# ZC3H8 (Zinc finger CCCH domain-containing protein 8), Homo sapiens

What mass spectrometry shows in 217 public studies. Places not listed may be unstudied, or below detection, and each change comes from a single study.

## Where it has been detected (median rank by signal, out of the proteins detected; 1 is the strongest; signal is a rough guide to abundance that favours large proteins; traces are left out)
* skeletal muscle fibers | rank 360 of 1500 (3 studies, 250 to 450)
* HEK293T cells (Homo sapiens with Severe acute respiratory syndrome coronavirus 2) | rank 1400 of 5200 (1 study)
* SUM159PT cells | rank 2000 of 6800 (2 studies, 1600 to 2300)
* SEM cells | rank 2200 of 8100 (1 study)
* A549 cells (Homo sapiens with Influenza A virus) | rank 2400 of 8600 (1 study)
* KM12 cells | rank 1700 of 4300 (1 study)
* colorectal cancer organoid cells | rank 1500 of 3000 (1 study)
* lymphoma cell lines | rank 2700 of 9100 (1 study)
* OCI-Ly1 cells | rank 2800 of 7900 (1 study)
* 293T cells (Homo sapiens with Severe acute respiratory syndrome coronavirus 2) | rank 2800 of 7600 (1 study)
* blastocyst | rank 2500 of 5800 (1 study)
* NALM-6 cells | rank 3000 of 8100 (1 study)
* 293T cells | rank 2900 of 7600 (1 study)
* RKO cells | rank 2800 of 7000 (3 studies, 2200 to 3200)
* A549-ACE2 cells (Homo sapiens with Severe acute respiratory syndrome coronavirus 2) | rank 2700 of 6300 (1 study)
* mesenchymal stem cells | rank 2700 of 6300 (1 study)
* KBM-7 cells | rank 3000 of 7500 (1 study)
* U937 cells | rank 2800 of 6400 (3 studies, 2700 to 3400)
* A549-ACE2 cells | rank 2800 of 6300 (1 study)
* U1 cells (Homo sapiens with Human immunodeficiency virus 1) | rank 2800 of 6400 (1 study)
* Ramos cells | rank 2800 of 5700 (2 studies, 2200 to 3400)
* Huh7 cells (Homo sapiens with Severe acute respiratory syndrome coronavirus 2) | rank 3300 of 7600 (1 study)
* iPSC-derived midbrain progenitor cells | rank 3200 of 6700 (1 study)
* cultured breast cell line | rank 3300 of 6900 (1 study)
* HEK293T cells | rank 3500 of 7300 (11 studies, middle half 2900 to 4800)
* Kasumi-1 cells | rank 2900 of 5000 (2 studies, 1900 to 3900)
* SW620 cells | rank 3500 of 7200 (2 studies, 2600 to 4300)
* JeKo-1 cells | rank 3000 of 5500 (1 study)
* LNCaP cells | rank 3800 of 8800 (1 study)
* prostate cancer cells | rank 4000 of 9600 (1 study)
* OCI-AML3 cells | rank 2700 of 4300 (1 study)
* K029A cells | rank 3400 of 6600 (1 study)
* BeWo b30 cells | rank 2600 of 4000 (1 study)
* HEL cells | rank 3100 of 5500 (1 study)
* T2 cells | rank 2900 of 4700 (1 study)
* RC-K8 cells | rank 3700 of 7800 (1 study)
* RS4;11 cells | rank 3200 of 5800 (1 study)
* A375 cells | rank 3800 of 7900 (2 studies, 2500 to 5200)
* LNCaP AI cells | rank 3600 of 6700 (1 study)
* 22Rv1 cells | rank 3400 of 6000 (3 studies, 3000 to 4000)
* RPMI-8226 cells | rank 3500 of 6200 (2 studies, 2800 to 4300)
* HCT116 cells | rank 4000 of 7600 (10 studies, middle half 3700 to 4400)
* K562 cells | rank 3900 of 7400 (12 studies, middle half 3500 to 4200)
* DAOY cells | rank 3800 of 7000 (1 study)
* SW480 cells | rank 4000 of 7900 (5 studies, 1800 to 5400)
* Ishikawa cells | rank 3800 of 6800 (1 study)
* AMO-1 cells | rank 3400 of 5300 (1 study)
* JJN-3 cells | rank 4300 of 8400 (1 study)
* DLD-1 cells | rank 4500 of 8900 (3 studies, 4200 to 5800)
* osteosarcoma cells | rank 4000 of 7100 (1 study)
* embryoid bodies | rank 4700 of 9500 (1 study)
* MIA PaCa-2 cells | rank 3800 of 6500 (4 studies, 3300 to 4400)
* THP-1 cells | rank 3300 of 4800 (3 studies, 3000 to 3400)
* MEG-01 cells | rank 4100 of 7400 (1 study)
* Jurkat cells | rank 4000 of 7000 (10 studies, middle half 3400 to 4300)
* AML cells | rank 3900 of 6600 (1 study)
* D283 Med cells | rank 4700 of 9600 (1 study)
* A549 cells (Homo sapiens with Human adenovirus C serotype 5) | rank 3600 of 5600 (1 study)
* KCNR cells | rank 4500 of 8700 (1 study)
* MAST109 cells | rank 4600 of 8700 (1 study)
* HAP1 cells | rank 4200 of 7200 (5 studies, 3600 to 5300)
* MEL202 R625G-DEG cells | rank 4400 of 7900 (1 study)
* LM3 cells | rank 3600 of 5300 (1 study)
* colon cancer cells | rank 3900 of 6100 (1 study)
* T-ALL cells | rank 4300 of 7500 (1 study)
* KM12L4a cells | rank 3700 of 5600 (1 study)
* MCF-7 cells | rank 4400 of 7900 (8 studies, middle half 3800 to 4700)
* Huh7 cells | rank 4300 of 7600 (5 studies, 3300 to 6600)
* U2OS cells | rank 4500 of 7800 (4 studies, 3700 to 7000)
* KYSE-270 cells | rank 4600 of 8300 (1 study)
* HMy2.C1R cells | rank 4500 of 7700 (1 study)
* 1321N1 cells | rank 5400 of 11000 (1 study)
* PC-3 cells | rank 4700 of 8300 (2 studies, 3100 to 6300)
* SK-N-BE(2) cells | rank 4500 of 7600 (1 study)
* HEL92.1.7 cells | rank 4000 of 5800 (1 study)
* MDA-MB-231 cells | rank 4900 of 8600 (2 studies, 4700 to 5100)
* NCI-H929 cells | rank 4800 of 8500 (1 study)
* A549 cells | rank 4700 of 8000 (3 studies, 3700 to 6400)
* HaCaT cells (Homo sapiens with Human alphaherpesvirus 1) | rank 4000 of 5800 (1 study)
* HEK293 cells | rank 4600 of 7400 (16 studies, middle half 4000 to 5200)
* Caco-2 cells (Homo sapiens with Severe acute respiratory syndrome coronavirus 2) | rank 4600 of 7400 (1 study)
* HaCaT cells | rank 4400 of 6600 (1 study)
* BE(2)-C cells | rank 4700 of 7400 (1 study)
* Caco-2 cells | rank 4600 of 7100 (2 studies, 4400 to 4700)
* NCI-H660 cells | rank 5300 of 9500 (1 study)
* H460 cells | rank 4400 of 6500 (1 study)
* MOLT-4 cells | rank 4300 of 6100 (1 study)
* MM.1S cells | rank 4600 of 7000 (3 studies, 2500 to 5400)
* SU.86.86 cells | rank 4900 of 7900 (1 study)
* T-REx-293 cells | rank 5200 of 8900 (1 study)
* SH-SY5Y cells | rank 5300 of 9400 (4 studies, 5200 to 6000)
* OVCAR-8 cells | rank 4500 of 6600 (1 study)
* OV231 cells | rank 4700 of 7200 (1 study)
* Mast97 cells | rank 5200 of 8700 (1 study)
* PANC-1 cells | rank 5000 of 7800 (1 study)
* SK-MEL-147 cells | rank 5000 of 8000 (1 study)
* BLM cells | rank 5100 of 7700 (1 study)
* trophectoderm-like cells | rank 5400 of 8600 (1 study)
* induced pluripotent stem cells | rank 5200 of 7900 (4 studies, 2400 to 5500)
* SW1990 cells | rank 4900 of 7000 (1 study)
* CD4+ T cells | rank 5100 of 7700 (2 studies, 5000 to 5300)
* GSC456 glioblastoma stem cells | rank 4900 of 7000 (1 study)
* MDA-MB-468 cells | rank 6100 of 11000 (1 study)
* Flp-In 293 cells | rank 5100 of 7700 (1 study)
* Calu-3 cells | rank 5100 of 7400 (1 study)
* Merkel cell carcinoma xenograft tumor (Homo sapiens with Mus musculus) | rank 6200 of 11000 (1 study)
* HepG2 cells | rank 5400 of 8200 (5 studies, 4800 to 5800)
* OVCAR-3 cells | rank 5600 of 8700 (2 studies, 4700 to 6400)
* MV4-11 cells | rank 5600 of 8400 (2 studies, 5100 to 6000)
* HFFF-TERT fibroblasts (Homo sapiens with Human betaherpesvirus 5) | rank 5400 of 7800 (1 study)
* HEK293 Flp-In cells | rank 5700 of 8400 (1 study)
* iPSC-derived cardiomyocytes | rank 6600 of 11000 (1 study)
* BT-20 cells | rank 5700 of 8100 (1 study)
* PSN1 cells | rank 6100 of 8900 (1 study)
* SK-MEL-28 cells | rank 6900 of 11000 (1 study)
* LS180 cells | rank 7300 of 11000 (1 study)

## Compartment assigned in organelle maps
* nucleus | U2OS cells, NCI-H1568 cells, NCI-H1975 cells, NCI-H2009 cells, Flp-In 293 cells
* high-density nucleosol, including ribosome | HCC827 cells, MCF7 cells, NCI-H322 cells, U251 cells

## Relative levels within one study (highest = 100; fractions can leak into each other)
* haematopoietic and lymphoid cancer cell lines 100, large intestine cancer cell lines 57, esophagus cancer cell lines 54, prostate cancer cell lines 52, down to thyroid cancer cells 14
* HCC1954 cells 100, LCC2 cells 70, HCC1937 cells 53, SK-BR-3 cells 47, down to BT-549 cells 27
* HCC1599 cells 100, HCC2157 cells 79, HCC1937 cells 72, MDA-MB-468 cells 66, down to MDA-MB-231 cells 32
* HEK293T cells 100, HCT116 cells 99, U2OS cells 68, RPE1 cells 29
* Jurkat cells 100, K562 cells 86, SK-MEL-147 cells 52, BLM cells 50, down to NCI-H1975 cells 25
* K562 cells 100, MOLM-16 cells 72, NOMO-1 cells 29
* fractions of HEK293T cells: microsomes 100, SEC61b-positive ER membrane vesicles 50, whole 33

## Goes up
* primary B cells isolated from human peripheral blood and cultured; EBV infection (2 days) vs uninfected: 2.1x (n=3)
* primary B cells isolated from human peripheral blood and cultured; EBV infection (4 days) vs uninfected: 2x (n=3)
* primary B cells isolated from human peripheral blood and cultured; EBV infection (7 days) vs uninfected: 1.4x (n=3)
* embryoid bodies differentiated from human hi12 iPSCs vs human hi12 induced pluripotent stem cells; embryoid bodies vs iPSCs: 1.4x (n=3)
* human HEK293 cells; FLAG-UPF3A overexpression vs wild type: quantified only in UPF3A overexpression (n=4)
* human HEK293 wild-type cells; hypoxia (1% O2, 1 week) vs normoxia (21% O2): 2.6x (n=3)
* human HEK293T cells; cPDS vs untreated: 1.5x (n=5)
* human induced pluripotent stem cells 201B7 vs human dermal fibroblasts HDF1388 in culture; iPSC 201B7 vs parental dermal fibroblasts: quantified only in iPSC (n=3)
* human Ff-I01 iPSCs differentiated into hepatocyte-like cells in 2D culture; day 7 of differentiation vs day 0 iPSCs: 1.5x (n=3)
* RNA-crosslinked protein interphase (OOPS) from human KU812 cells; RUNX1 depletion vs control: 1.6x (n=3)
* early-stage non-small cell lung cancer tumours; squamous cell carcinoma vs adenocarcinoma: 1.8x (n=32)
* early-stage non-small cell lung cancer tumours; large cell carcinoma vs adenocarcinoma: 1.3x (n=22)
* early-stage non-small cell lung cancer tumours; large cell neuroendocrine carcinoma vs adenocarcinoma: 1.7x (n=10)
* IL-2 expanded human MAIT cells isolated from blood and cultured; stimulation (anti-CD3/CD28, IL-12, IL-18, 18 h) vs IL-2 only: 2.4x (n=4)
* human PaTu-8902 pancreatic cancer cells; 5 uM brequinar (7 days) vs DMSO: 1.4x (n=3)
* human RD embryonal rhabdomyosarcoma cells; STAU1 knockdown vs control: 1.9x (n=3)
* human induced pluripotent stem cell-derived retinal pigment epithelium monolayers; 12 h after enzymatic dissociation vs undissociated monolayer: 1.7x (n=3)
* human induced pluripotent stem cell-derived retinal pigment epithelium monolayers; 48 h after enzymatic dissociation vs undissociated monolayer: 1.8x (n=3)
* in vitro stimulated primary human T cells; chronic vs acute stimulation at day 8: 2.6x (n=3)

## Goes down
* human 22Rv1 prostate cancer cells vs human RWPE-1 benign prostate epithelial cells; 22Rv1 prostate cancer cells vs benign RWPE-1 cells, both in MEM: 2.2x (n=3)
* human A431 epidermoid carcinoma cells; gefitinib (48 h) vs untreated, both with control siRNA: 1.3x (n=3)
* human A673 Ewing sarcoma cells with doxycycline-inducible EWSR1-FLI1 shRNA; doxycycline-induced EWSR1-FLI1 knockdown vs untreated: 2.4x (n=3)
* differentiated epithelial cells of human colon organoids grown in vitro vs stem cells of human colon organoids grown in vitro; differentiated cells vs stem cells: 1.8x (n=3)
* human colorectal cancer patient-derived organoid cells; IKKα knockout vs wild type: quantified only in Wild type (n=3)
* human DLD-1 colorectal cancer cells; WEHI-092 (10 µM, 6 h) vs DMSO: 1.6x (n=5)
* human DLD-1 colorectal adenocarcinoma cells; WEHI-092 (6 h) vs DMSO: 1.6x (n=5)
* human EW-1 Ewing sarcoma cells with doxycycline-inducible EWSR1-FLI1 shRNA; doxycycline-induced EWSR1-FLI1 knockdown vs untreated: 1.8x (n=3)
* human EW-22 Ewing sarcoma cells with doxycycline-inducible EWSR1-FLI1 shRNA; doxycycline-induced EWSR1-FLI1 knockdown vs untreated: 9.2x (n=3)
* human EW-7 Ewing sarcoma cells with doxycycline-inducible EWSR1-FLI1 shRNA; doxycycline-induced EWSR1-FLI1 knockdown vs untreated: 1.5x (n=3)
* human GSC456 glioblastoma stem cells; YRDC knockdown vs control knockdown, both in high threonine medium: 1.4x (n=4)
* human HCC827 lung adenocarcinoma cells; gefitinib-resistant HCC827/GR vs parental HCC827: 4.3x (n=3)
* induced hepatocytes differentiated from human iPSCs in culture vs human induced pluripotent stem cells; induced hepatocytes vs iPSCs, both control: quantified only in iPSC control (n=5)
* human hiPSC-derived Ngn2-induced neurons vs human hiPSCs; Ngn2-induced neurons (18 days) vs hiPSCs: 5.2x (n=2)
* human iPSC-derived cells carrying doxycycline-inducible NGN2, cultured feeder-free; day 14 of neuronal induction vs undifferentiated iPSCs: 1.6x (n=3)
* human induced pluripotent stem cells differentiated into keratinocytes in culture; day 17 of differentiation vs day 0: 2.2x (n=5)
* human KOLF2.1J iPSCs differentiated into neurons in culture; day 7 of neuronal differentiation vs undifferentiated iPSCs: 6.1x (n=5)
* human KOLF2.1J iPSCs differentiated into neurons in culture; day 10 of neuronal differentiation vs undifferentiated iPSCs: quantified only in day 0 (n=5)
* human NGN3-inducible iPSC-derived neurons (NGN3m line) differentiated in culture; day 5 vs day 0 of doxycycline-induced NGN3 differentiation: quantified only in Day 0 (n=3)
* human NGN3-inducible iPSC-derived neurons (NGN3m line) differentiated in culture; day 5 vs day 3 of doxycycline-induced NGN3 differentiation: quantified only in Day 3 (n=3)
* human K029A melanoma cells; pitavastatin (24 h) vs DMSO, in BRAF-inhibitor resistant cells: 1.3x (n=3)
* human LNCaP cells grown in charcoal-stripped serum medium; 10 nM R1881 vs ethanol vehicle: 2.9x (n=3)
* human MCF7 breast cancer cells; STARD7 shRNA knockdown vs control shRNA: 2.1x (n=3)
* human MCF7 breast cancer cells; long-term estrogen deprivation vs parental regular medium: 1.9x (n=3)
* human MDA-MB-231 breast cancer cells; palbociclib (7 days) vs DMSO, in serum-containing medium: 4.4x (n=2)
* human MDA-MB-231 breast cancer cells; palbociclib (7 days) vs DMSO, serum-free medium for the last 24 h: 2.9x (n=3)
* human MM1.S multiple myeloma cells; dexamethasone plus spironolactone 10 µM vs solvent control: 1.8x (n=4)
* human MM.1S multiple myeloma cells; E14 (1 µM, 18 h) vs DMSO: 1.6x (n=4)
* human PANC-1 pancreatic cancer cells; RMC-7977 (168 h) vs DMSO: 1.7x (n=3)
* human PaTu-8988T pancreatic cancer cells; 5 uM brequinar (24 h) vs DMSO: 1.3x (n=3)
* human PC3 prostate cancer cells vs human RWPE-1 benign prostate epithelial cells; PC3 prostate cancer cells vs benign RWPE-1 cells, both in MEM: quantified only in RWPE-1 MEM (n=3)
* human RD-ES Ewing sarcoma cells with doxycycline-inducible EWSR1-FLI1 shRNA; doxycycline-induced EWSR1-FLI1 knockdown vs untreated: 2.2x (n=3)
* human SH-SY5Y neuroblastoma cells; differentiated vs undifferentiated, wild type: 3.2x (n=3)
* human SKBR3 cells; 10-fold excess cysteine vs complete medium (24 h): 1.8x (n=3)
* human SW1222 colorectal cancer cells; hypoxia vs normoxia, both at pH 6.4: 1.6x (n=3)
* human SW620 colorectal adenocarcinoma cells vs human SW480 colorectal adenocarcinoma cells; SW620 vs SW480 cells: 1.7x (n=3)

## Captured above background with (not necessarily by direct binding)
* engineered vascular tissues (fibrin-based 3D hydrogels) from primary human aortic smooth muscle cells, deglycosylated; guanidine-extracted ECM-enriched fraction vs tissue lysis buffer soluble fraction: 4.9x (n=7)
* streptavidin pull-downs from human HEK293 cells; EHMT2-BirA*Flag pull-down vs BirA*Flag alone: 9.2x (n=3)
* pull-downs with recombinant AMP-Rlig1 from lysates of human HEK293 Rlig1-knockout cells vs pull-downs with beads alone from lysates of human HEK293 Rlig1-knockout cells; AMP-Rlig1 pull-down vs bead control, unstressed cells: 7.1x (n=3)
* pull-downs with recombinant K57A-Rlig1 from lysates of human HEK293 Rlig1-knockout cells vs pull-downs with beads alone from lysates of human HEK293 Rlig1-knockout cells; K57A-Rlig1 pull-down vs bead control, unstressed cells: 4.8x (n=3)
* pull-downs with recombinant AMP-Rlig1 from lysates of human HEK293 Rlig1-knockout cells vs pull-downs with beads alone from lysates of human HEK293 Rlig1-knockout cells; AMP-Rlig1 pull-down vs bead control, menadione-treated cells: 4.5x (n=3)
* pull-downs with recombinant K57A-Rlig1 from lysates of human HEK293 Rlig1-knockout cells vs pull-downs with beads alone from lysates of human HEK293 Rlig1-knockout cells; K57A-Rlig1 pull-down vs bead control, menadione-treated cells: 4.2x (n=3)
* anti-FLAG pull-downs from human HEK293T cells transfected with N-terminal Strep-Flag-tagged constructs; CEP70 CC1-2 fragment pull-down vs RAF1 control pull-down: quantified only in CEP70 CC1-2 (n=6)

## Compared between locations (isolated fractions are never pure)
* Homo sapiens CD4+ T cells; nucleus vs cytosol, resting cells: 2.4x higher (n=3)
* human HEK293T cells expressing cleavable epitope-tagged REEP5; microsomes vs cell lysate: 3.6x higher (n=3)
* human HEK293T cells expressing cleavable epitope-tagged SEC61b; microsomes vs cell lysate: 2.9x higher (n=3)
* Homo sapiens; HLE cells vs PH5CH hepatocytes: 1.9x lower (n=3)
* Homo sapiens; hiPS cells vs HEK293 cells, both carrying inducible KRAB-dCas9: 5.2x lower (n=3)
* Homo sapiens skeletal muscle; type II vs type I fibers, before training: quantified only in Men type II pre (n=12)

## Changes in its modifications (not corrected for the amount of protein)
* S165 phosphorylation (Q8N5P1): human NCI-H358 lung cancer cells; MRTX1257 (72 h) vs DMSO: 1.7x lower (n=4)
* S165 phosphorylation (Q8N5P1): human MIA PaCa-2 pancreatic cancer cells; MRTX1257 (24 h) vs DMSO: 1.8x higher (n=4)
* S165 phosphorylation (Q8N5P1): human OVCAR5 ovarian cancer cells; cisplatin for 24 h vs untreated, V5-CT45 cells: 17x higher (n=4)
* S59 phosphorylation (Q8N5P1): human NCI-H358 lung cancer cells; MRTX1257 (24 h) vs DMSO: 1.5x lower (n=4)
* S59 phosphorylation (Q8N5P1): human MIA PaCa-2 pancreatic cancer cells; MRTX1257 (24 h) vs DMSO: 1.4x lower (n=4)
* S59 phosphorylation (Q8N5P1): human OVCAR5 ovarian cancer cells; cisplatin for 24 h vs untreated, V5 control cells: 2x lower (n=4)
* S59 phosphorylation (Q8N5P1): human OVCAR5 ovarian cancer cells; cisplatin for 24 h vs untreated, V5-CT45 cells: 2.1x lower (n=4)
* S59 phosphorylation (Q8N5P1): human pancreatic ductal adenocarcinoma cells; copanlisib (24 h) vs vehicle control (24 h): 1.8x lower (n=3)
* S59 phosphorylation (Q8N5P1): human RPE1 epithelial cells; DYRK1B-SFB overexpression (doxycycline, 36 h) vs DYRK1B control line: 1.4x lower (n=2)
* S59 phosphorylation (A0A0C4DGZ1): human RPE-1 retinal pigment epithelial cells; DYRK1A(WT)-SFB overexpression vs parental: 1.7x higher (n=4)
* S59 phosphorylation (A0A0C4DGZ1): human RPE-1 retinal pigment epithelial cells; kinase-dead DYRK1A(K188R)-SFB vs wild-type DYRK1A-SFB overexpression: 1.8x lower (n=4)
* S59 phosphorylation (A0A0C4DGZ1): human pluripotent stem cells differentiating into cerebral organoids; 8 days vs 0 min of differentiation: 1.3x lower (n=4)
* S59 phosphorylation (Q8N5P1): human SW837 colorectal cancer cells; MRTX1257 (24 h) vs DMSO: 2x lower (n=4)
* S77 phosphorylation (Q8N5P1): human SW837 colorectal cancer cells; MRTX1257 (24 h) vs DMSO: 1.5x lower (n=4)
* S77 phosphorylation (Q8N5P1): human SW837 colorectal cancer cells; MRTX1257 (72 h) vs DMSO: 2.5x lower (n=4)
* T121 phosphorylation (Q8N5P1): human BL-2 Burkitt lymphoma cells; 30 min anti-IgM stimulation vs unstimulated, both with DMSO solvent: 3.8x lower (n=2)
* T121 phosphorylation (A0A0C4DGZ1): human pluripotent stem cells differentiating into cerebral organoids; 8 days vs 0 min of differentiation: 1.7x lower (n=4)
* T32 phosphorylation (A0A0C4DGZ1): human RPE-1 retinal pigment epithelial cells; DYRK1A(WT)-SFB overexpression vs parental: 1.7x higher (n=4)